Targeted polar metabolites and lipids in serum of saline-treated control mice

Serum was collected from mice given saline as the control group in a study of two metformin doses. The samples were profiled with a targeted HILIC LC-MS panel in positive ion mode. The panel covered phosphatidylcholines, phosphatidylethanolamines, triglycerides, short-chain acylcarnitines, choline and a handful of amino acids and related metabolites.

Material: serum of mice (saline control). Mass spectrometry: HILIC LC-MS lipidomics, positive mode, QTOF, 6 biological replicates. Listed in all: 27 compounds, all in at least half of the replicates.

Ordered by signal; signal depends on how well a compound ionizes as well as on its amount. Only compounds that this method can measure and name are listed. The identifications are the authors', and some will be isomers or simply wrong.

  PC 34:2
  Choline
  Isoleucine
  PC 36:4
  PC 38:6
  1-Methylhistidine
  PC 34:3
  TG 52:3
  CAR 4:0
  CAR 2:0
  PC 38:4
  TG 54:4
  PC 32:0
  PC 32:1
  PE 36:2
  CAR 6:0
  PC 40:6
  CAR 5:0
  TG 50:2
  PC 32:2
  PE 34:2
  PE 38:4
  TG 50:6
  CAR 3:0
  PE 36:3
  PE 38:6
  Hypoxanthine

Phosphatidylcholines dominate while phosphatidylethanolamines give weak signals, as expected for circulating lipoproteins rich in PC. Isoleucine and 1-methylhistidine rank high, and hypoxanthine is barely detected. Butyrylcarnitine (CAR 4:0) slightly exceeds acetylcarnitine.